# TG 22:5_18:1_18:1

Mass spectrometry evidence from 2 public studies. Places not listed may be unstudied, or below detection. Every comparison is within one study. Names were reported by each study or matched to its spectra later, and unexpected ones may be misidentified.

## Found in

• blood plasma (Homo sapiens)  1 study
• lung (Mus musculus)  1 study
• lung (Mus musculus with Mycobacterium tuberculosis)  1 study